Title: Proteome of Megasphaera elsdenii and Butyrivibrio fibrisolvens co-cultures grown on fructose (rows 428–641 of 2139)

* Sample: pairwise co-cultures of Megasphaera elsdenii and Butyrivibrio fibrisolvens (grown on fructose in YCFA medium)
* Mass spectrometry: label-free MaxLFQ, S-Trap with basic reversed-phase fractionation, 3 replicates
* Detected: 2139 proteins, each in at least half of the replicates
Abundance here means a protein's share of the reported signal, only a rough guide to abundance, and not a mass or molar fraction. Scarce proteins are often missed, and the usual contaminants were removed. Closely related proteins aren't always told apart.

gene or accession	protein	organism	amount (%)	detected in
SHI47303.1	phosphoribosylformylglycinamidine synthase	Butyrivibrio fibrisolvens	0.037	3/3
SHI13819.1	HSP20 family protein	Butyrivibrio fibrisolvens	0.037	3/3
SHI23338.1	RNA-binding protein	Butyrivibrio fibrisolvens	0.037	3/3
AVO74446.1	translation initiation factor IF-1	Megasphaera elsdenii	0.037	3/3
SHH94113.1	tRNA pseudouridine38-40 synthase	Butyrivibrio fibrisolvens	0.037	3/3
AVO75063.1	30S ribosomal protein S15	Megasphaera elsdenii	0.037	3/3
AVO74384.1	50S ribosomal protein L9	Megasphaera elsdenii	0.037	3/3
SHI72756.1	SseB protein N-terminal domain-containing protein	Butyrivibrio fibrisolvens	0.037	3/3
AVO74806.1	ATP-dependent Clp endopeptidase, proteolytic subunit ClpP	Megasphaera elsdenii	0.037	3/3
SHI38194.1	beta-1,4-mannooligosaccharide/beta-1,4-mannosyl-N-acetylglucosamine phosphorylase	Butyrivibrio fibrisolvens	0.036	3/3
SHH03631.1	glutamate synthase (NADPH/NADH) small chain	Butyrivibrio fibrisolvens	0.036	3/3
SHH84378.1	NAD(P)H dehydrogenase (quinone)	Butyrivibrio fibrisolvens	0.036	3/3
AVO74526.1	phosphoglucosamine mutase	Megasphaera elsdenii	0.036	3/3
SHH52783.1	phosphotransferase system, enzyme I, PtsI	Butyrivibrio fibrisolvens	0.036	3/3
SHI11831.1	hydrogenase nickel incorporation protein HypB	Butyrivibrio fibrisolvens	0.036	3/3
SHH12656.1	oligoendopeptidase, M3 family	Butyrivibrio fibrisolvens	0.036	3/3
SHH93999.1	hypothetical protein SAMN02745229_01245	Butyrivibrio fibrisolvens	0.036	3/3
AVO74689.1	methylmalonyl-CoA carboxyltransferase	Megasphaera elsdenii	0.036	3/3
SHH69564.1	multiple sugar transport system substrate-binding protein	Butyrivibrio fibrisolvens	0.036	3/3
SHI35611.1	multiple sugar transport system substrate-binding protein	Butyrivibrio fibrisolvens	0.036	3/3
SHI58472.1	1-deoxy-D-xylulose 5-phosphate reductoisomerase	Butyrivibrio fibrisolvens	0.035	3/3
SHH46703.1	Flavorubredoxin	Butyrivibrio fibrisolvens	0.035	3/3
SHI26001.1	Fe-S cluster assembly protein SufB	Butyrivibrio fibrisolvens	0.035	3/3
AVO73590.1	cysteine--tRNA ligase	Megasphaera elsdenii	0.035	3/3
AVO73480.1	translational GTPase TypA	Megasphaera elsdenii	0.035	3/3
AVO73494.1	50S ribosomal protein L21	Megasphaera elsdenii	0.035	3/3
AVO75186.1	UDP-N-acetylglucosamine 2-epimerase (non-hydrolyzing)	Megasphaera elsdenii	0.035	3/3
SHI47034.1	arabinogalactan oligomer / maltooligosaccharide transport system permease protein	Butyrivibrio fibrisolvens	0.035	3/3
AVO73757.1	acyl-CoA dehydrogenase	Megasphaera elsdenii	0.035	3/3
SHJ06838.1	Predicted acetyltransferase	Butyrivibrio fibrisolvens	0.035	3/3
SHH48201.1	uridine phosphorylase	Butyrivibrio fibrisolvens	0.035	3/3
SHI40534.1	4-hydroxy-tetrahydrodipicolinate synthase	Butyrivibrio fibrisolvens	0.035	3/3
SHI62601.1	C_GCAxxG_C_C family probable redox protein	Butyrivibrio fibrisolvens	0.035	3/3
AVO75437.1	IMP cyclohydrolase	Megasphaera elsdenii	0.035	3/3
AVO74428.1	30S ribosomal protein S3	Megasphaera elsdenii	0.035	3/3
WP_014015875.1	outer membrane protein assembly factor	Megasphaera elsdenii	0.035	3/3
SHH52657.1	1-phosphofructokinase	Butyrivibrio fibrisolvens	0.034	3/3
SHI27037.1	large subunit ribosomal protein L16	Butyrivibrio fibrisolvens	0.034	3/3
AVO75488.1	Asp-tRNA(Asn)/Glu-tRNA(Gln) amidotransferase subunit GatA	Megasphaera elsdenii	0.034	3/3
SHI24225.1	redox-sensing transcriptional repressor	Butyrivibrio fibrisolvens	0.034	3/3
AVO74545.1	serine--tRNA ligase	Megasphaera elsdenii	0.034	3/3
AVO75179.1	glutamine synthetase	Megasphaera elsdenii	0.034	3/3
SHI25366.1	large subunit ribosomal protein L31	Butyrivibrio fibrisolvens	0.034	3/3
SHI29052.1	methionyl-tRNA synthetase	Butyrivibrio fibrisolvens	0.033	3/3
SHI93598.1	hypothetical protein SAMN02745229_03861	Butyrivibrio fibrisolvens	0.033	3/3
SHI29708.1	alpha-D-xyloside xylohydrolase	Butyrivibrio fibrisolvens	0.033	3/3
AVO75183.1	ACT domain-containing protein	Megasphaera elsdenii	0.033	3/3
SHI24101.1	alanyl-tRNA synthetase	Butyrivibrio fibrisolvens	0.033	3/3
AVO74485.1	orotate phosphoribosyltransferase	Megasphaera elsdenii	0.033	3/3
SHI28493.1	carbon storage regulator, CsrA	Butyrivibrio fibrisolvens	0.033	3/3
SHH55143.1	TldD protein	Butyrivibrio fibrisolvens	0.033	3/3
SHH69128.1	putative multiple sugar transport system ATP-binding protein	Butyrivibrio fibrisolvens	0.033	3/3
AVO73495.1	hydrogenase	Megasphaera elsdenii	0.033	3/3
SHI15366.1	two-component system, chemotaxis family, response regulator CheB	Butyrivibrio fibrisolvens	0.033	3/3
AVO74649.1	aspartate-semialdehyde dehydrogenase	Megasphaera elsdenii	0.033	3/3
SHI20769.1	molecular chaperone DnaJ	Butyrivibrio fibrisolvens	0.033	3/3
SHJ06930.1	Phosphorylase superfamily protein	Butyrivibrio fibrisolvens	0.033	3/3
AVO74225.1	oligopeptide transporter, OPT family	Megasphaera elsdenii	0.032	3/3
SHI38533.1	zinc-ribbon domain-containing protein	Butyrivibrio fibrisolvens	0.032	3/3
SHI84443.1	cytidylate kinase	Butyrivibrio fibrisolvens	0.032	3/3
SHI20000.1	Uncharacterized conserved protein, contains tandem ACT domains	Butyrivibrio fibrisolvens	0.032	3/3
AVO73778.1	3-deoxy-8-phosphooctulonate synthase	Megasphaera elsdenii	0.032	3/3
SHI04549.1	ribose 5-phosphate isomerase B	Butyrivibrio fibrisolvens	0.032	3/3
SHH87656.1	PmbA protein	Butyrivibrio fibrisolvens	0.032	3/3
AVO74941.1	glycerophosphodiester phosphodiesterase	Megasphaera elsdenii	0.032	3/3
SHI04344.1	glucose-1-phosphate adenylyltransferase	Butyrivibrio fibrisolvens	0.032	3/3
AVO74837.1	S-layer homology domain-containing protein	Megasphaera elsdenii	0.032	3/3
AVO73486.1	hypothetical protein C6362_00120	Megasphaera elsdenii	0.032	3/3
AVO74625.1	30S ribosomal protein S4	Megasphaera elsdenii	0.032	3/3
SHI92308.1	homoserine dehydrogenase	Butyrivibrio fibrisolvens	0.032	3/3
SHI49404.1	enoyl-[acyl-carrier protein] reductase II	Butyrivibrio fibrisolvens	0.032	3/3
AVO74380.1	hypothetical protein C6362_05210	Megasphaera elsdenii	0.032	3/3
SHI84711.1	electron transport complex protein RnfC	Butyrivibrio fibrisolvens	0.032	3/3
SHH87911.1	5-methylthioadenosine/S-adenosylhomocysteine deaminase	Butyrivibrio fibrisolvens	0.031	3/3
SHI20048.1	branched-chain amino acid transport system substrate-binding protein	Butyrivibrio fibrisolvens	0.031	3/3
SHI12648.1	Carbon starvation protein CstA	Butyrivibrio fibrisolvens	0.031	3/3
SHI28945.1	lysyl-tRNA synthetase, class 2	Butyrivibrio fibrisolvens	0.031	3/3
SHH13428.1	flotillin	Butyrivibrio fibrisolvens	0.031	3/3
SHI18580.1	multiple sugar transport system ATP-binding protein	Butyrivibrio fibrisolvens	0.031	3/3
SHI29943.1	asparaginyl-tRNA synthetase	Butyrivibrio fibrisolvens	0.031	3/3
SHI11709.1	LPXTG-motif cell wall anchor domain-containing protein/fimbrial isopeptide formation D2 domain-containing protein	Butyrivibrio fibrisolvens	0.031	3/3
AVO73786.1	3-hydroxyacyl-[acyl-carrier-protein] dehydratase FabZ	Megasphaera elsdenii	0.031	3/3
SHH66942.1	saccharopine dehydrogenase (NAD+, L-lysine forming)	Butyrivibrio fibrisolvens	0.031	3/3
AVO74444.1	type I methionyl aminopeptidase	Megasphaera elsdenii	0.031	3/3
CCC72580.1	serine transporter	Megasphaera elsdenii	0.031	3/3
SHI92359.1	aspartate kinase	Butyrivibrio fibrisolvens	0.03	3/3
AVO74131.1	ferritin	Megasphaera elsdenii	0.03	3/3
SHI26074.1	adenosylhomocysteine nucleosidase	Butyrivibrio fibrisolvens	0.03	3/3
SHI43912.1	dihydroorotate dehydrogenase (NAD+) catalytic subunit	Butyrivibrio fibrisolvens	0.03	3/3
WP_014016428.1	aminotransferase class I/II-fold pyridoxal phosphate-dependent enzyme	Megasphaera elsdenii	0.03	3/3
SHH13877.1	Protein of unknown function	Butyrivibrio fibrisolvens	0.03	3/3
AVO74802.1	acyl-CoA dehydrogenase	Megasphaera elsdenii	0.03	3/3
SHI43357.1	Isoleucyl-tRNA synthetase	Butyrivibrio fibrisolvens	0.03	3/3
SHJ10246.1	glutamine synthetase	Butyrivibrio fibrisolvens	0.03	3/3
AVO74490.1	carbamoyl-phosphate synthase small subunit	Megasphaera elsdenii	0.03	3/3
SHH45800.1	ABC-type glycerol-3-phosphate transport system, substrate-binding protein	Butyrivibrio fibrisolvens	0.03	3/3
SHH01852.1	thioredoxin	Butyrivibrio fibrisolvens	0.029	3/3
AVO74554.1	TolC family protein	Megasphaera elsdenii	0.029	3/3
AVO75265.1	FAA hydrolase family protein	Megasphaera elsdenii	0.029	3/3
SHI26876.1	preprotein translocase subunit SecA	Butyrivibrio fibrisolvens	0.029	3/3
SHI38896.1	thymidylate synthase	Butyrivibrio fibrisolvens	0.029	3/3
AVO73821.1	lysine--tRNA ligase	Megasphaera elsdenii	0.029	3/3
SHI24501.1	phenylalanyl-tRNA synthetase beta subunit	Butyrivibrio fibrisolvens	0.029	3/3
AVO73884.1	glucose-6-phosphate isomerase	Megasphaera elsdenii	0.029	3/3
SHH48091.1	hypothetical protein SAMN02745229_00543	Butyrivibrio fibrisolvens	0.029	3/3
SHI15347.1	purine-binding chemotaxis protein CheW	Butyrivibrio fibrisolvens	0.029	3/3
AVO74427.1	50S ribosomal protein L22	Megasphaera elsdenii	0.029	3/3
AVO74423.1	50S ribosomal protein L4	Megasphaera elsdenii	0.028	3/3
AVO73735.1	flavodoxin	Megasphaera elsdenii	0.028	3/3
SHI05094.1	small subunit ribosomal protein S1	Butyrivibrio fibrisolvens	0.028	3/3
AVO75178.1	GatB/YqeY domain-containing protein	Megasphaera elsdenii	0.028	3/3
SHH47508.1	acetate kinase	Butyrivibrio fibrisolvens	0.028	3/3
WP_014016681.1	amidohydrolase	Megasphaera elsdenii	0.028	3/3
SHI77965.1	F-type H+-transporting ATPase subunit alpha	Butyrivibrio fibrisolvens	0.028	3/3
SHI29587.1	5'-nucleotidase /3'-nucleotidase /exopolyphosphatase	Butyrivibrio fibrisolvens	0.028	3/3
WP_014015631.1	iron-containing alcohol dehydrogenase family protein	Megasphaera elsdenii	0.028	3/3
SHH03981.1	glucose-1-phosphate adenylyltransferase	Butyrivibrio fibrisolvens	0.028	3/3
AVO74674.1	16S rRNA processing protein RimM	Megasphaera elsdenii	0.028	3/3
SHH53941.1	peptide/nickel transport system substrate-binding protein	Butyrivibrio fibrisolvens	0.028	3/3
SHH13802.1	glycerol-3-phosphate dehydrogenase	Butyrivibrio fibrisolvens	0.028	3/3
AVO75530.1	ATP-dependent protease ATPase subunit HslU	Megasphaera elsdenii	0.028	3/3
AVO74917.1	30S ribosomal protein S9	Megasphaera elsdenii	0.028	3/3
AVO73518.1	molecular chaperone DnaJ	Megasphaera elsdenii	0.028	3/3
SHJ03344.1	aspartate aminotransferase	Butyrivibrio fibrisolvens	0.028	3/3
SHI27749.1	reactive intermediate/imine deaminase	Butyrivibrio fibrisolvens	0.027	3/3
AVO74046.1	GGGtGRT protein	Megasphaera elsdenii	0.027	3/3
SHI59895.1	transcriptional regulator, ArgR family	Butyrivibrio fibrisolvens	0.027	3/3
SHI04569.1	L-threonylcarbamoyladenylate synthase	Butyrivibrio fibrisolvens	0.027	3/3
SHI50009.1	glutathione peroxidase	Butyrivibrio fibrisolvens	0.027	3/3
SHI23093.1	hypothetical protein SAMN02745229_02239	Butyrivibrio fibrisolvens	0.027	3/3
SHI18877.1	hypothetical protein SAMN02745229_01983	Butyrivibrio fibrisolvens	0.027	3/3
SHH88385.1	ABC-2 type transport system ATP-binding protein	Butyrivibrio fibrisolvens	0.027	3/3
SHI43823.1	dihydroorotase	Butyrivibrio fibrisolvens	0.027	3/3
SHH03667.1	ferredoxin--NADP+ reductase	Butyrivibrio fibrisolvens	0.027	3/3
SHI13905.1	arabinoxylan arabinofuranohydrolase	Butyrivibrio fibrisolvens	0.027	3/3
AVO73877.1	YggS family pyridoxal phosphate-dependent enzyme	Megasphaera elsdenii	0.027	3/3
SHI59518.1	NusB antitermination factor	Butyrivibrio fibrisolvens	0.026	3/3
SHI35109.1	hypothetical protein SAMN02745229_02947	Butyrivibrio fibrisolvens	0.026	3/3
SHI18773.1	hypothetical protein SAMN02745229_01972	Butyrivibrio fibrisolvens	0.026	2/3
AVO75441.1	5-(carboxyamino)imidazole ribonucleotide mutase	Megasphaera elsdenii	0.026	3/3
AVO74007.1	lactate utilization protein	Megasphaera elsdenii	0.026	3/3
SHH02919.1	dihydroxy-acid dehydratase	Butyrivibrio fibrisolvens	0.026	3/3
SHI46203.1	D-methionine transport system substrate-binding protein	Butyrivibrio fibrisolvens	0.026	3/3
AVO75485.1	glutamine--tRNA ligase/YqeY domain fusion protein	Megasphaera elsdenii	0.026	3/3
SHH47805.1	threonine dehydratase	Butyrivibrio fibrisolvens	0.026	3/3
SHI27777.1	valyl-tRNA synthetase	Butyrivibrio fibrisolvens	0.026	3/3
SHI04511.1	dCMP deaminase	Butyrivibrio fibrisolvens	0.026	3/3
SHI21763.1	enolase	Butyrivibrio fibrisolvens	0.026	3/3
SHH42980.1	Nicotinamidase-related amidase	Butyrivibrio fibrisolvens	0.026	3/3
AVO73965.1	3-deoxy-7-phosphoheptulonate synthase	Megasphaera elsdenii	0.026	3/3
SHI47077.1	arabinogalactan oligomer / maltooligosaccharide transport system permease protein	Butyrivibrio fibrisolvens	0.026	3/3
AVO73835.1	Lrp/AsnC family transcriptional regulator	Megasphaera elsdenii	0.026	3/3
SHI89980.1	SecD/SecF fusion protein	Butyrivibrio fibrisolvens	0.026	3/3
SHH54537.1	hypothetical protein SAMN02745229_00632	Butyrivibrio fibrisolvens	0.025	3/3
AVO73832.1	bifunctional 3,4-dihydroxy-2-butanone-4-phosphate synthase/GTP cyclohydrolase II	Megasphaera elsdenii	0.025	3/3
AVO74425.1	50S ribosomal protein L2	Megasphaera elsdenii	0.025	3/3
SHH88488.1	glutamyl-tRNA synthetase	Butyrivibrio fibrisolvens	0.025	3/3
SHI11573.1	dipeptidase D	Butyrivibrio fibrisolvens	0.025	3/3
SHI12585.1	O-acetylhomoserine (thiol)-lyase	Butyrivibrio fibrisolvens	0.025	3/3
AVO74564.1	toxic anion resistance protein	Megasphaera elsdenii	0.025	3/3
SHI39594.1	pyruvate kinase	Butyrivibrio fibrisolvens	0.025	3/3
SHI20855.1	hypothetical protein SAMN02745229_02096	Butyrivibrio fibrisolvens	0.025	3/3
SHI15226.1	septum site-determining protein MinD	Butyrivibrio fibrisolvens	0.025	3/3
SHI36110.1	uncharacterized protein SAMN02745229_02969	Butyrivibrio fibrisolvens	0.025	3/3
SHI94361.1	diamine N-acetyltransferase	Butyrivibrio fibrisolvens	0.025	3/3
AVO74664.1	pyridoxal phosphate-dependent aminotransferase	Megasphaera elsdenii	0.025	3/3
AVO74515.1	L-sorbose 1-phosphate reductase	Megasphaera elsdenii	0.025	3/3
SHI15036.1	hypothetical protein SAMN02745229_01668	Butyrivibrio fibrisolvens	0.025	2/3
SHI93465.1	ABC-type glycerol-3-phosphate transport system, substrate-binding protein	Butyrivibrio fibrisolvens	0.024	3/3
SHI13530.1	Helix-turn-helix	Butyrivibrio fibrisolvens	0.024	3/3
SHI70475.1	XTP/dITP diphosphohydrolase	Butyrivibrio fibrisolvens	0.024	3/3
SHI11545.1	large subunit ribosomal protein L35	Butyrivibrio fibrisolvens	0.024	3/3
AVO74575.1	ribonuclease Y	Megasphaera elsdenii	0.024	3/3
SHI70739.1	cellobiose phosphorylase	Butyrivibrio fibrisolvens	0.024	3/3
SHH53460.1	hypothetical protein SAMN02745229_00605	Butyrivibrio fibrisolvens	0.024	3/3
SHI03810.1	dTDP-4-amino-4,6-dideoxygalactose transaminase	Butyrivibrio fibrisolvens	0.024	3/3
AVO75324.1	peptide deformylase	Megasphaera elsdenii	0.024	3/3
SHH42085.1	zinc-ribbon domain-containing protein	Butyrivibrio fibrisolvens	0.024	3/3
AVO74795.1	ADP-glyceromanno-heptose 6-epimerase	Megasphaera elsdenii	0.024	3/3
AVO74955.1	hypothetical protein C6362_08460	Megasphaera elsdenii	0.024	3/3
SHH41145.1	manganese-dependent inorganic pyrophosphatase	Butyrivibrio fibrisolvens	0.024	3/3
SHH03942.1	glucose-1-phosphate adenylyltransferase	Butyrivibrio fibrisolvens	0.024	3/3
SHJ06669.1	Helix-turn-helix domain-containing protein	Butyrivibrio fibrisolvens	0.024	3/3
SHI12912.1	4Fe-4S dicluster domain-containing protein	Butyrivibrio fibrisolvens	0.023	3/3
SHI92164.1	diaminopimelate epimerase	Butyrivibrio fibrisolvens	0.023	3/3
SHJ04655.1	Transglutaminase-like superfamily protein	Butyrivibrio fibrisolvens	0.023	3/3
AVO74178.1	1-phosphofructokinase	Megasphaera elsdenii	0.023	3/3
SHH66539.1	gluconate 5-dehydrogenase	Butyrivibrio fibrisolvens	0.023	3/3
SHH83862.1	ATPase components of ABC transporters with duplicated ATPase domains	Butyrivibrio fibrisolvens	0.023	3/3
SHH41036.1	ribonucrease Y	Butyrivibrio fibrisolvens	0.023	3/3
AVO74691.1	acetyl-CoA carboxylase biotin carboxyl carrier protein subunit	Megasphaera elsdenii	0.023	3/3
AVO74440.1	50S ribosomal protein L30	Megasphaera elsdenii	0.023	3/3
AVO74238.1	D-cysteine desulfhydrase family protein	Megasphaera elsdenii	0.023	3/3
SHI15358.1	two-component system, chemotaxis family, sensor kinase CheA	Butyrivibrio fibrisolvens	0.023	3/3
AVO74457.1	polysaccharide export protein	Megasphaera elsdenii	0.023	3/3
AVO74971.1	threonine--tRNA ligase	Megasphaera elsdenii	0.023	3/3
SHI20330.1	hypothetical protein SAMN02745229_02035	Butyrivibrio fibrisolvens	0.023	3/3
SHI15525.1	flagellar hook protein FlgE	Butyrivibrio fibrisolvens	0.023	3/3
SHI55562.1	alpha-N-arabinofuranosidase	Butyrivibrio fibrisolvens	0.023	3/3
SHH94308.1	RNA polymerase Rpb6	Butyrivibrio fibrisolvens	0.023	3/3
AVO75600.1	capsule assembly Wzi family protein	Megasphaera elsdenii	0.023	3/3
AVO74538.1	dihydroxyacetone kinase subunit L	Megasphaera elsdenii	0.022	3/3
SHH82284.1	two-component system, chemotaxis family, response regulator CheV	Butyrivibrio fibrisolvens	0.022	3/3
SHI40490.1	dihydrodipicolinate reductase	Butyrivibrio fibrisolvens	0.022	3/3
AVO75103.1	electron transfer flavoprotein subunit alpha/FixB family protein	Megasphaera elsdenii	0.022	3/3
SHI58573.1	4-hydroxy-3-methylbut-2-en-1-yl diphosphate synthase	Butyrivibrio fibrisolvens	0.022	3/3
AVO73960.1	shikimate dehydrogenase	Megasphaera elsdenii	0.022	3/3
AVO75487.1	Asp-tRNA(Asn)/Glu-tRNA(Gln) amidotransferase subunit GatB	Megasphaera elsdenii	0.022	3/3
SHI21804.1	Acetyltransferase (GNAT) family protein	Butyrivibrio fibrisolvens	0.022	3/3
AVO75552.1	N-acetylmuramoyl-L-alanine amidase	Megasphaera elsdenii	0.022	3/3
AVO73591.1	glutamate--tRNA ligase	Megasphaera elsdenii	0.022	3/3
SHI18241.1	Putative aminopeptidase FrvX	Butyrivibrio fibrisolvens	0.022	3/3
SHI23062.1	Uncharacterized spore protein YtfJ	Butyrivibrio fibrisolvens	0.022	3/3
AVO75467.1	phosphomethylpyrimidine synthase ThiC	Megasphaera elsdenii	0.022	3/3